# Transcriptional activator HAA1 (HAA1), Saccharomyces cerevisiae [Q12753]

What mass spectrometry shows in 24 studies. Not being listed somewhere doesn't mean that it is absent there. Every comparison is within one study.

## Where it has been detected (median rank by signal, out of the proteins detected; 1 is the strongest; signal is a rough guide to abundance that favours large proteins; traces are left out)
  colonies; rank 1000 of 2500 (1 study)
  cultured cells; rank 2100 of 4100 (14 studies, middle half 1300 to 2700)

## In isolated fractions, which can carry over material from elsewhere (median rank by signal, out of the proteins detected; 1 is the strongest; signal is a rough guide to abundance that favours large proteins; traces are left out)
  cultured cells, chromatin; rank 960 of 4000 (1 study)

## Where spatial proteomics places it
  cytosol (UniProt gives nucleus); yeast cells

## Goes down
  tunicamycin (4 h) vs untreated, in wild-type Saccharomyces cerevisiae cells grown in SCD medium: 1.8x (n=4)
  Zeocin vs untreated, in wild-type cells, in chromatin fraction of alpha-factor G1-arrested Saccharomyces cerevisiae cells: 2.3x (n=3)
  2 h recovery vs YPE growth, wild type, in Saccharomyces cerevisiae cells: 1.6x (n=3)
  atg13 pho81 double deletion vs wild type, both under phosphate starvation, in Saccharomyces cerevisiae W303-derived yeast cells: 1.6x (n=3)

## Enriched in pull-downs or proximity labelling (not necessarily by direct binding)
  HA-PUB1 WT pull-down vs background control pull-down, in anti-HA pull-downs from Saccharomyces cerevisiae cell lysates: 4.8x (n=5)
  Pex3-TurboID pull-down vs control without TurboID, both with 100 µM biotin for 3 h, in streptavidin pull-downs from Saccharomyces cerevisiae cells overexpressing Pex3 under the TEF1 promoter, grown in YPAD with biotin: quantified only in Pex3-TurboID (n=3)
  TurboID-V5-Rts3 vs TurboID-V5-Envy, in streptavidin pull-downs from biotin-labelled Saccharomyces cerevisiae cells treated with rapamycin (200 ng/ml, 30 min): 7.2x (n=3)
  TurboID-V5-Rts3 vs NLS-TurboID-V5-Envy, in streptavidin pull-downs from biotin-labelled Saccharomyces cerevisiae cells treated with rapamycin (200 ng/ml, 30 min): 3.5x (n=3)

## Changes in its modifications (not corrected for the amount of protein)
  S125 phosphorylation (Q12753): starvation vs exponential growth, in Saccharomyces cerevisiae BY4741 cells: 5.1x higher (n=2)
  S231 phosphorylation (Q12753): rapamycin for 1 h vs untreated, in npr1 deletion cells, in Saccharomyces cerevisiae cells grown in synthetic dextrose complete medium: 1.5x lower (n=3)
  S231 phosphorylation (Q12753): 8 days of starvation vs exponential growth, both untreated, in Saccharomyces cerevisiae cells grown in SD medium: 5.8x lower (n=3)
  S231 phosphorylation (Q12753): heat shock vs exponential growth, both untreated, in Saccharomyces cerevisiae cells grown in SD medium: quantified only in exponential untreated (n=3)
  S238 phosphorylation (Q12753): heat shock vs exponential growth, both untreated, in Saccharomyces cerevisiae cells grown in SD medium: 2.8x higher (n=3)
  S238 phosphorylation (Q12753): nitrogen starvation vs exponential growth, wild type, in Saccharomyces cerevisiae wild-type cells grown in synthetic dextrose complete medium: 2.6x lower (n=6)
  S241 phosphorylation (Q12753): 8 days of starvation vs exponential growth, both untreated, in Saccharomyces cerevisiae cells grown in SD medium: 2.3x lower (n=3)
  S241 phosphorylation (Q12753): nitrogen starvation vs exponential growth, wild type, in Saccharomyces cerevisiae wild-type cells grown in synthetic dextrose complete medium: 1.6x higher (n=6)
  S248 phosphorylation (Q12753): nitrogen starvation vs exponential growth, wild type, in Saccharomyces cerevisiae wild-type cells grown in synthetic dextrose complete medium: 6.7x lower (n=6)
  S274 phosphorylation (Q12753): nitrogen starvation vs exponential growth, wild type, in Saccharomyces cerevisiae wild-type cells grown in synthetic dextrose complete medium: 1.8x higher (n=6)
  S437 phosphorylation (Q12753): 8 days of starvation vs exponential growth, both untreated, in Saccharomyces cerevisiae cells grown in SD medium: quantified only in day 8 untreated (n=3)
  S437 phosphorylation (Q12753): starvation vs exponential growth, in Saccharomyces cerevisiae BY4741 cells: 46x higher (n=2)
  S439 phosphorylation (Q12753): 8 days of starvation vs exponential growth, both untreated, in Saccharomyces cerevisiae cells grown in SD medium: quantified only in day 8 untreated (n=3)
  S439 phosphorylation (Q12753): nitrogen starvation vs exponential growth, wild type, in Saccharomyces cerevisiae wild-type cells grown in synthetic dextrose complete medium: 1.7x lower (n=6)
  S439 phosphorylation (Q12753): starvation vs exponential growth, in Saccharomyces cerevisiae BY4741 cells: 24x higher (n=2)
  S473 phosphorylation (Q12753): nitrogen starvation vs exponential growth, wild type, in Saccharomyces cerevisiae wild-type cells grown in synthetic dextrose complete medium: 2.2x lower (n=6)
  S487 phosphorylation (Q12753): nitrogen starvation vs exponential growth, wild type, in Saccharomyces cerevisiae wild-type cells grown in synthetic dextrose complete medium: 1.6x higher (n=6)
  S487 phosphorylation (Q12753): starvation vs exponential growth, in Saccharomyces cerevisiae BY4741 cells: 4.8x lower (n=2)
  S489 phosphorylation (Q12753): 8 days of starvation vs exponential growth, both untreated, in Saccharomyces cerevisiae cells grown in SD medium: 8.8x lower (n=3)
  S489 phosphorylation (Q12753): heat shock vs exponential growth, both untreated, in Saccharomyces cerevisiae cells grown in SD medium: 4.2x lower (n=3)
  S505 phosphorylation (Q12753): nitrogen starvation vs exponential growth, wild type, in Saccharomyces cerevisiae wild-type cells grown in synthetic dextrose complete medium: 2.2x lower (n=6)
  S506 phosphorylation (Q12753): 8 days of starvation vs exponential growth, both untreated, in Saccharomyces cerevisiae cells grown in SD medium: 11x lower (n=3)
  S622 phosphorylation (Q12753): rapamycin for 1 h vs untreated, in npr1 deletion cells, in Saccharomyces cerevisiae cells grown in synthetic dextrose complete medium: 1.8x higher (n=3)
  T471 phosphorylation (Q12753): nitrogen starvation vs exponential growth, wild type, in Saccharomyces cerevisiae wild-type cells grown in synthetic dextrose complete medium: 1.8x lower (n=6)